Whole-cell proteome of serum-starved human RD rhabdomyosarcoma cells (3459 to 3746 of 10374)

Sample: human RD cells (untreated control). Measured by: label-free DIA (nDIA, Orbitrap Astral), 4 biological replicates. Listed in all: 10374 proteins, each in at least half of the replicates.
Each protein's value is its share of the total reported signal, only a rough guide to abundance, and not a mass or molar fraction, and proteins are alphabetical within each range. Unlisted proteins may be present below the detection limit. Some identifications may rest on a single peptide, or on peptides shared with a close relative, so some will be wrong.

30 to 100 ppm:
- Protein AAR2 homolog (AAR2)
- sn-1-specific diacylglycerol lipase ABHD11 (ABHD11)
- Acyl-CoA-binding domain-containing protein 6 (ACBD6)
- Long-chain-fatty-acid--CoA ligase 1 (ACSL1)
- Long-chain-fatty-acid--CoA ligase 5 (ACSL5)
- Adhesion G protein-coupled receptor E5 (ADGRE5)
- ATPase family gene 2 protein homolog A (AFG2A)
- Type-2 angiotensin II receptor (AGTR2)
- A-kinase anchor protein 8 (AKAP8)
- A-kinase anchor protein 8-like (AKAP8L)
- A-kinase anchor protein 9 (AKAP9)
- Dolichyl-phosphate beta-glucosyltransferase (ALG5)
- Alpha-protein kinase 3 (ALPK3)
- Anaphase-promoting complex subunit 1 (ANAPC1)
- Anaphase-promoting complex subunit 4 (ANAPC4)
- Ankyrin repeat and SAM domain-containing protein 1A (ANKS1A)
- DNA dC->dU-editing enzyme APOBEC-3B (APOBEC3B)
- DNA dC->dU-editing enzyme APOBEC-3F (APOBEC3F)
- Rho guanine nucleotide exchange factor 7 (ARHGEF7)
- Set1/Ash2 histone methyltransferase complex subunit ASH2 (ASH2L)
- Tether containing UBX domain for GLUT4 (ASPSCR1)
- 2-oxoisovalerate dehydrogenase subunit alpha, mitochondrial (BCKDHA)
- Branched-chain alpha-ketoacid dehydrogenase kinase (BCKDK)
- Nucleosome-remodeling factor subunit BPTF (BPTF)
- BUD13 homolog (BUD13)
- UPF0690 protein C1orf52 (C1orf52)
- UPF0489 protein C5orf22 (C5orf22)
- Voltage-dependent calcium channel subunit alpha-2/delta-1 (CACNA2D1)
- Probable cysteine--tRNA ligase, mitochondrial (CARS2)
- Coiled-coil and C2 domain-containing protein 1B (CC2D1B)
- Coiled-coil domain-containing protein 50 (CCDC50)
- Coiled-coil domain-containing protein 93 (CCDC93)
- Copper chaperone for superoxide dismutase (CCS)
- Vacuolar fusion protein CCZ1 homolog B (CCZ1B/CCZ1)
- CD320 antigen (CD320)
- Cell division cycle protein 23 homolog (CDC23)
- Pre-mRNA-processing factor 17 (CDC40)
- Threonylcarbamoyladenosine tRNA methylthiotransferase (CDKAL1)
- Centromere protein V (CENPV)
- Glutathione-specific gamma-glutamylcyclotransferase 2 (CHAC2)
- Chromosome transmission fidelity protein 18 homolog (CHTF18)
- CLIP-associating protein 2 (CLASP2)
- CAP-Gly domain-containing linker protein 1 (CLIP1)
- Ceroid-lipofuscinosis neuronal protein 6 (CLN6)
- Polyribonucleotide 5'-hydroxyl-kinase Clp1 (CLP1)
- Protein CMSS1 (CMSS1)
- Protein canopy homolog 4 (CNPY4)
- Contactin-associated protein 1 (CNTNAP1)
- Cytochrome c oxidase assembly factor 6 homolog (COA6)
- Conserved oligomeric Golgi complex subunit 7 (COG7)
- Collagen alpha-1(XVIII) chain (COL18A1)
- Collagen alpha-1(V) chain (COL5A1)
- Heme A synthase COX15 (COX15)
- Cytochrome c oxidase subunit 7C, mitochondrial (COX7C)
- Carnitine O-palmitoyltransferase 2, mitochondrial (CPT2)
- Quinone oxidoreductase-like protein 1 (CRYZL1)
- Cancer/testis antigen 1 (CTAG1A)
- RNA polymerase II subunit A C-terminal domain phosphatase (CTDP1)
- Protein CUSTOS (CUSTOS)
- Disabled homolog 2 (DAB2)
- DNA damage-binding protein 2 (DDB2)
- Probable ATP-dependent RNA helicase DHX37 (DHX37)
- DNA (cytosine-5)-methyltransferase 3A (DNMT3A)
- Dedicator of cytokinesis protein 9 (DOCK9)
- Desmoglein-2 (DSG2)
- E3 ubiquitin-protein ligase DTX3L (DTX3L)
- EH domain-binding protein 1-like protein 1 (EHBP1L1)
- ER membrane protein complex subunit 8 (EMC8)
- Gamma-enolase (ENO2)
- DNA excision repair protein ERCC-6-like (ERCC6L)
- Endoplasmic reticulum-Golgi intermediate compartment protein 2 (ERGIC2)
- Exocyst complex component 6B (EXOC6B)
- Exocyst complex component 8 (EXOC8)
- Acyl-CoA 6-desaturase (FADS2)
- Ferrochelatase, mitochondrial (FECH)
- Peptidyl-prolyl cis-trans isomerase FKBP14 (FKBP14)
- Ketosamine-3-kinase (FN3KRP)
- Formin-binding protein 1-like (FNBP1L)
- Fibronectin type III domain-containing protein 3B (FNDC3B)
- Protein farnesyltransferase subunit beta (FNTB)
- Gamma-aminobutyric acid receptor-associated protein-like 1 (GABARAPL1)
- ADP-ribosylation factor-binding protein GGA1 (GGA1)
- Vitamin K-dependent gamma-carboxylase (GGCX)
- DNA replication complex GINS protein PSF1 (GINS1)
- DNA replication complex GINS protein SLD5 (GINS4)
- Golgi integral membrane protein 4 (GOLIM4)
- Gephyrin (GPHN)
- Retinoic acid-induced protein 3 (GPRC5A)
- Alanine aminotransferase 2 (GPT2)
- Maleylacetoacetate isomerase (GSTZ1)
- Histone deacetylase 7 (HDAC7)
- Haloacid dehalogenase-like hydrolase domain-containing 5 (HDHD5)
- 3'-5' exoribonuclease HELZ2 (HELZ2)
- HLA class I histocompatibility antigen, B alpha chain (HLA-B)
- Histone PARylation factor 1 (HPF1)
- 17S U2 SnRNP complex component HTATSF1 (HTATSF1)
- Serine protease HTRA2, mitochondrial (HTRA2)
- Interferon-induced 35 kDa protein (IFI35)
- Interferon-induced transmembrane protein 2 (IFITM2)
- Integrator complex subunit 5 (INTS5)
- Interferon regulatory factor 2-binding protein 1 (IRF2BP1)
- Integral membrane protein 2C (ITM2C)
- Inositol 1,4,5-trisphosphate-gated calcium channel ITPR3 (ITPR3)
- Inositol 1,4,5-trisphosphate receptor-interacting protein (ITPRIP)
- Keratinocyte-associated transmembrane protein 2 (KCT2)
- BTB/POZ domain-containing protein KCTD12 (KCTD12)
- Alpha-ketoglutarate dehydrogenase component 4 (KGD4)
- Dyslexia-associated protein KIAA0319-like protein (KIAA0319L)
- Kinesin-like protein KIF15 (KIF15)
- Kinesin-like protein KIF1B (KIF1B)
- Kinesin-like protein KIF22 (KIF22)
- Kinesin-like protein KIF23 (KIF23)
- GTPase KRas (KRAS)
- L-2-hydroxyglutarate dehydrogenase, mitochondrial (L2HGDH)
- LIM domain-binding protein 1 (LDB1)
- Protein lin-7 homolog C (LIN7C)
- Lipase maturation factor 2 (LMF2)
- Leucine-rich repeat-containing protein 57 (LRRC57)
- Lysophospholipase-like protein 1 (LYPLAL1)
- ADP-ribose glycohydrolase MACROD1 (MACROD1)
- Mitotic spindle assembly checkpoint protein MAD1 (MAD1L1)
- Melanoma-associated antigen 10 (MAGEA10)
- Microtubule-associated protein 1A (MAP1A)
- Dual specificity mitogen-activated protein kinase kinase 3 (MAP2K3)
- Mitogen-activated protein kinase 10 (MAPK10)
- Methyl-CpG-binding domain protein 3 (MBD3)
- Mediator of DNA damage checkpoint protein 1 (MDC1)
- Chromatin modification-related protein MEAF6 (MEAF6)
- Mediator of RNA polymerase II transcription subunit 15 (MED15)
- Mitochondrial genome maintenance exonuclease 1 (MGME1)
- Neprilysin (MME)
- Multiple myeloma tumor-associated protein 2 (MMTAG2)
- CDK-activating kinase assembly factor MAT1 (MNAT1)
- ATPase MORC2 (MORC2)
- Large ribosomal subunit protein uL30m (MRPL30)
- Large ribosomal subunit protein mL55 (MRPL55)
- Small ribosomal subunit protein uS12m (MRPS12)
- Large ribosomal subunit protein mL65 (MRPS30)
- Small ribosomal subunit protein uS5m (MRPS5)
- Myelin expression factor 2 (MYEF2)
- Unconventional myosin-Ie (MYO1E)
- Unconventional myosin-IXb (MYO9B)
- Nibrin (NBN)
- Kinetochore protein NDC80 homolog (NDC80)
- NADH dehydrogenase [ubiquinone] 1 alpha subcomplex subunit 7 (NDUFA7)
- NADH dehydrogenase [ubiquinone] 1 beta subcomplex subunit 5, mitochondrial (NDUFB5)
- Nectin-2 (NECTIN2)
- Sialidase-2 (NEU2)
- Nuclear factor NF-kappa-B p105 subunit (NFKB1)
- Nuclear factor NF-kappa-B p100 subunit (NFKB2)
- Neuronatin (NNAT)
- H/ACA ribonucleoprotein complex subunit 3 (NOP10)
- Non-structural maintenance of chromosomes element 3 homolog (NSMCE3)
- 5-cytosine rRNA methyltransferase NSUN4 (NSUN4)
- Cytosolic Fe-S cluster assembly factor NUBP2 (NUBP2)
- ADP-ribose pyrophosphatase, mitochondrial (NUDT9)
- Kinetochore protein Nuf2 (NUF2)
- Nucleoporin p58/p45 (NUP58)
- Inositol polyphosphate 5-phosphatase OCRL (OCRL)
- Optic atrophy 3 protein (OPA3)
- Oxysterol-binding protein-related protein 3 (OSBPL3)
- Transcription factor Ovo-like 2 (OVOL2)
- Prolyl 3-hydroxylase 2 (P3H2)
- p21-activated protein kinase-interacting protein 1 (PAK1IP1)
- Serine/threonine-protein kinase PAK 4 (PAK4)
- Palmdelphin (PALMD)
- Protocadherin-7 (PCDH7)
- Sister chromatid cohesion protein PDS5 homolog B (PDS5B)
- E3 SUMO-protein ligase PIAS2 (PIAS2)
- GPI-anchor transamidase component PIGU (PIGU)
- Phosphatidylinositol 4-phosphate 3-kinase C2 domain-containing subunit alpha (PIK3C2A)
- Serine/threonine-protein kinase PLK1 (PLK1)
- Patatin-like phospholipase domain-containing protein 6 (PNPLA6)
- DNA-directed RNA polymerase I subunit RPA43 (POLR1F)
- DNA-directed RNA polymerase II subunit RPB4 (POLR2D)
- DNA-directed RNA polymerases I, II, and III subunit RPABC2 (POLR2F)
- DNA-directed RNA polymerase III subunit RPC3 (POLR3C)
- DNA-directed RNA polymerase III subunit RPC5 (POLR3E)
- Nuclear envelope pore membrane protein POM 121C (POM121C)
- Ribonuclease P protein subunit p20 (POP7)
- Periphilin-1 (PPHLN1)
- Inositol hexakisphosphate and diphosphoinositol-pentakisphosphate kinase 2 (PPIP5K2)
- Protein phosphatase inhibitor 2 family member B (PPP1R2B)
- Serine/threonine-protein phosphatase 2A 55 kDa regulatory subunit B delta isoform (PPP2R2D)
- Serine/threonine-protein phosphatase 4 regulatory subunit 4 (PPP4R4)
- Peptidylprolyl isomerase domain and WD repeat-containing protein 1 (PPWD1)
- Guanine nucleotide-exchange factor SEC12 (PREB)
- 5'-AMP-activated protein kinase subunit beta-1 (PRKAB1)
- Protein kinase C iota type (PRKCI)
- Proteasome subunit beta type-9 (PSMB9)
- Phosphatidylserine synthase 2 (PTDSS2)
- Transcriptional regulator QRICH1 (QRICH1)
- Ras-related protein Rab-23 (RAB23)
- Prenylated Rab acceptor protein 1 (RABAC1)
- Geranylgeranyl transferase type-2 subunit alpha (RABGGTA)
- Rab-like protein 3 (RABL3)
- Ran-binding protein 9 (RANBP9)
- Retinoblastoma-associated protein (RB1)
- Putative RNA-binding protein 15B (RBM15B)
- Pre-mRNA-splicing factor RBM22 (RBM22)
- RNA binding motif protein, X-linked-like-1 (RBMXL1)
- RNA exonuclease 4 (REXO4)
- Rhomboid domain-containing protein 2 (RHBDD2)
- Mitochondrial Rho GTPase 1 (RHOT1)
- E3 ubiquitin-protein ligase RING1 (RING1)
- E3 ubiquitin-protein ligase RNF185 (RNF185)
- Ribosome production factor 1 (RPF1)
- Ribonuclease P protein subunit p38 (RPP38)
- Ribonuclease P protein subunit p40 (RPP40)
- Radial spoke head 10 homolog B2 (RSPH10B2/RSPH10B)
- RUN and FYVE domain-containing protein 1 (RUFY1)
- Protein RUFY3 (RUFY3)
- Sacsin (SACS)
- NAD(+) hydrolase SARM1 (SARM1)
- Splicing factor, arginine/serine-rich 19 (SCAF1)
- SR-related and CTD-associated factor 8 (SCAF8)
- Sec1 family domain-containing protein 2 (SCFD2)
- Glia-derived nexin (SERPINE2)
- N-sulphoglucosamine sulphohydrolase (SGSH)
- SHC-transforming protein 1 (SHC1)
- Shootin-1 (SHTN1)
- Zinc transporter SLC39A7 (SLC39A7)
- Mothers against decapentaplegic homolog 3 (SMAD3)
- SWI/SNF-related matrix-associated actin-dependent regulator of chromatin subfamily D member 3 (SMARCD3)
- Sorting nexin-29 (SNX29)
- Sortilin (SORT1)
- Serine palmitoyltransferase 2 (SPTLC2)
- S1 RNA-binding domain-containing protein 1 (SRBD1)
- Splicing regulatory glutamine/lysine-rich protein 1 (SREK1)
- Translocon-associated protein subunit gamma (SSR3)
- RNA polymerase II subunit A C-terminal domain phosphatase SSU72 (SSU72)
- Signal transducing adapter molecule 1 (STAM)
- Signal transducing adapter molecule 2 (STAM2)
- STARD3 N-terminal-like protein (STARD3NL)
- Syntaxin-4 (STX4)
- Surfeit locus protein 6 (SURF6)
- Polycomb protein SUZ12 (SUZ12)
- Supervillin (SVIL)
- Transcription initiation factor TFIID subunit 9 (TAF9)
- Antigen peptide transporter 2 (TAP2)
- TBC1 domain family member 10B (TBC1D10B)
- Serine/threonine-protein kinase TBK1 (TBK1)
- F-box-like/WD repeat-containing protein TBL1X (TBL1X)
- Transcriptional enhancer factor TEF-1 (TEAD1)
- Trimethylguanosine synthase (TGS1)
- tRNA (32-2'-O)-methyltransferase regulator THADA (THADA)
- Protein THEM6 (THEM6)
- Protein timeless homolog (TIMELESS)
- Mitochondrial import inner membrane translocase subunit Tim22 (TIMM22)
- Transketolase-like protein 2 (TKTL2)
- Transmembrane protein 14C (TMEM14C)
- Putative divalent cation/proton antiporter TMEM165 (TMEM165)
- Transmembrane protein 245 (TMEM245)
- Transmembrane protein 65 (TMEM65)
- Transmembrane and ubiquitin-like domain-containing protein 1 (TMUB1)
- Tenascin (TNC)
- Toll-interacting protein (TOLLIP)
- Mitochondrial import receptor subunit TOM7 homolog (TOMM7)
- EKC/KEOPS complex subunit TPRKB (TPRKB)
- E3 ubiquitin-protein ligase TRIM21 (TRIM21)
- tRNA (adenine(58)-N(1))-methyltransferase catalytic subunit TRMT61A (TRMT61A)
- TSC22 domain family protein 1 (TSC22D1)
- tRNA-splicing endonuclease subunit Sen15 (TSEN15)
- Testis-specific Y-encoded-like protein 5 (TSPYL5)
- Tetratricopeptide repeat protein 27 (TTC27)
- Tetratricopeptide repeat protein 38 (TTC38)
- TELO2-interacting protein 2 (TTI2)
- Twisted gastrulation protein homolog 1 (TWSG1)
- Thioredoxin-like protein 4A (TXNL4A)
- Ubiquitin-conjugating enzyme E2 A (UBE2A)
- Ubiquitin-conjugating enzyme E2 E1 (UBE2E1)
- Ubiquitin-conjugating enzyme E2 G2 (UBE2G2)
- Ubiquitin-conjugating enzyme E2 R2 (UBE2R2)
- E3 ubiquitin-protein ligase UBR5 (UBR5)
- Putative E3 ubiquitin-protein ligase UBR7 (UBR7)
- U3 small nucleolar RNA-associated protein 6 homolog (UTP6)
- Vesicle-associated membrane protein 2 (VAMP2)
- WW domain-containing adapter protein with coiled-coil (WAC)
- WASH complex subunit 3 (WASHC3)
- WD repeat and HMG-box DNA-binding protein 1 (WDHD1)
- WD repeat-containing protein 46 (WDR46)
- WD repeat-containing protein 70 (WDR70)
- 5'-3' exoribonuclease 1 (XRN1)
- Protein YIPF4 (YIPF4)
- Zinc finger C2HC domain-containing protein 1A (ZC2HC1A)
- Zinc finger CCCH domain-containing protein 4 (ZC3H4)
- Palmitoyltransferase ZDHHC13 (ZDHHC13)
- E3 ubiquitin-protein ligase ZNF598 (ZNF598)